Arabidopsis thaliana KEA1 – K(+) efflux antiporter 1, chloroplastic

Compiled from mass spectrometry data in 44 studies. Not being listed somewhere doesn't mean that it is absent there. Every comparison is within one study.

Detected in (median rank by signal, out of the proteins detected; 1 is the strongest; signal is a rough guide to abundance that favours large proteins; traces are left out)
* leaf epidermis (Arabidopsis thaliana with Fusarium graminearum)	#670 of 3600 (1 study)
* rosette	#890 of 3800 (3 studies, 840 to 1300)
* leaf	#820 of 2800 (11 studies, middle half 520 to 1400)
* seedling	#1300 of 4700 (11 studies, middle half 920 to 2300)
* leaf epidermis	#1200 of 3700 (1 study)
* seedling (Arabidopsis thaliana with Actinacidiphila cocklensis)	#1100 of 2400 (1 study)
* seedling (Arabidopsis thaliana with Actinacidiphila bryophytorum)	#1100 of 2400 (1 study)
* shoot	#1700 of 4400 (5 studies, 800 to 2100)
* whole plant	#2600 of 5500 (4 studies, 540 to 4100)
* root	#3700 of 7100 (4 studies, 2400 to 5300)

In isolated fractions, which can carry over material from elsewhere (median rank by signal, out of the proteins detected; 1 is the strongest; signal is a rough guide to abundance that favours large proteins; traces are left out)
* leaf, Golgi apparatus	#120 of 730 (1 study)
* chloroplasts	#350 of 3700 (1 study)
* leaf, membranes	#290 of 2000 (2 studies, 75 to 510)
* leaf, chloroplasts	#290 of 1400 (1 study)
* shoot, thylakoids	#650 of 2600 (1 study)

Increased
* iron deficiency vs control, in rosette leaves of hydroponically grown Arabidopsis thaliana Col-0 plants: 2.2-fold (n=4)
* simultaneous copper and iron deficiency vs control, in rosette leaves of hydroponically grown Arabidopsis thaliana Col-0 plants: 1.6-fold (n=4)
* 24 h white light vs 0 h (etiolated), in whole seedlings of Arabidopsis thaliana Col-0 grown 3 days in the dark: 1.7-fold (n=3)
* 48 h white light vs 0 h (etiolated), in whole seedlings of Arabidopsis thaliana Col-0 grown 3 days in the dark: 3-fold (n=3)
* 72 h white light vs 0 h (etiolated), in whole seedlings of Arabidopsis thaliana Col-0 grown 3 days in the dark: 3.7-fold (n=3)
* 96 h white light vs 0 h (etiolated), in whole seedlings of Arabidopsis thaliana Col-0 grown 3 days in the dark: 4.4-fold (n=3)

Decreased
* pNHP2 line vs wild type, in leaves of 28-day-old Arabidopsis thaliana plants: 1.5-fold (n=3)
* gun1-101 clpc1 double mutant (20 days) vs wild type (11 days), in seedlings of Arabidopsis thaliana Col-0: 2.8-fold (n=3)
* 150 mM NaCl for 2 days vs untreated, in Col-0, in seedlings of Arabidopsis thaliana Col-0: 2.6-fold (n=3)
* lincomycin vs untreated, in Col-0, in 6-day-old Arabidopsis thaliana Col-0 seedlings: quantified only in Col-0 control (n=3)
* proUBQ10::sfGFP-MfnG (OMY-producing) vs wild type, in shoots of 14-day-old Arabidopsis thaliana seedlings grown on MS Gelzan plates: 1.7-fold (n=3)
* nitrogen starvation vs control with nitrogen, in atg7 knockout, in Arabidopsis thaliana plants: 1.6-fold (n=4)

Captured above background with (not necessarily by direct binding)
* YFP-PAD4 pull-down vs YFP alone, in GFP-trap pull-downs from rosette leaves of Arabidopsis thaliana 6 h after Pf0-1 avrRps4 infiltration: 2.3-fold (n=4)

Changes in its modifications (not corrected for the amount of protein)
* S120 phosphorylation (Q9ZTZ7): ZT12 vs ZT0 in wild type, in rosettes of Arabidopsis thaliana plants: 5.7-fold lower (n=4)